# Bacillus subtilis prkC, Serine/threonine-protein kinase PrkC

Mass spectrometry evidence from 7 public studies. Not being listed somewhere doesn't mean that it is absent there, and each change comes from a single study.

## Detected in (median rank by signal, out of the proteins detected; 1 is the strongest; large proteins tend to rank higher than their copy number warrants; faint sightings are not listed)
• spores	no. 530 of 1800 (1 study)
• cultured cells	no. 890 of 1800 (4 studies, 470 to 1100)
• pellicle biofilm	no. 1200 of 2500 (1 study)

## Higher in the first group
• 60 min at 54 °C vs before heat shock, ymcA deletion, in Bacillus subtilis cultures grown in LB medium at 37 °C: 2-fold (n=3)

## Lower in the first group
• subtilin-induced IsaA production (2 h) vs non-induced, in crude membrane fraction of Bacillus subtilis 168 carrying pRAG3::isaA grown in LB medium: quantified only in non-induced (n=3)
• 3% ethanol (60 min) vs untreated, in stressosome deletion strain, in Bacillus subtilis PY79 cells with clean deletion of rsbRA-rsbS and all other stressosome components: 1.8-fold (n=3)
• 3% ethanol (60 min) vs untreated, in rsbRA/rsbS stop-codon strain, in Bacillus subtilis PY79 cells with stop codons in rsbRA and rsbS and deletion of other stressosome components: 2.5-fold (n=3)